FUM1, Fumarate hydratase, Chlamydomonas reinhardtii

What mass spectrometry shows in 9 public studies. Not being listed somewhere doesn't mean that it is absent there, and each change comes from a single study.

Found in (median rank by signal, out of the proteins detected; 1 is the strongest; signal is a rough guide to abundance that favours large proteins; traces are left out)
- cultured cells	rank 840 of 1900 (8 studies, middle half 520 to 950)

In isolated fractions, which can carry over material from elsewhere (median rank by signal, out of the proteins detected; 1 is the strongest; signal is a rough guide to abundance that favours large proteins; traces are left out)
- cultured cells, mitochondria	rank 42 of 600 (1 study)
- cultured cells, thylakoid membranes	rank 300 of 1300 (1 study)